## Chlorocebus sabaeus A0A0D9RTP6, Splicing regulatory glutamine/lysine-rich protein 1

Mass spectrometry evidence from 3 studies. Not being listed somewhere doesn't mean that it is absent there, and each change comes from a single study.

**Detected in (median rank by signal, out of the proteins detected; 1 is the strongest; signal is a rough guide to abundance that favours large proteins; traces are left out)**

- COS-7 cells	no. 1800 of 7900 (1 study)
- Vero E6 cells (Chlorocebus sabaeus with Severe acute respiratory syndrome coronavirus 2)	no. 2400 of 5300 (2 studies, 2300 to 2500)
- Vero E6 cells	no. 2700 of 6100 (1 study)